Title: UvrABC system protein B (uvrB), Proteus mirabilis [B4ESU7]

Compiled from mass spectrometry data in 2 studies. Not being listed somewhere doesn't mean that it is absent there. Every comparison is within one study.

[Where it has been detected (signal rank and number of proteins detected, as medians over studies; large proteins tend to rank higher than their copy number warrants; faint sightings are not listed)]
biofilm (Proteus mirabilis with Enterococcus faecalis) | no. 1600 of 5000 (1 study)
biofilm (Proteus mirabilis with Escherichia coli) | no. 1700 of 5300 (1 study)
biofilm (Proteus mirabilis with Escherichia coli with Enterococcus faecalis) | no. 1800 of 5700 (1 study)
cultured cells | no. 1000 of 1700 (1 study)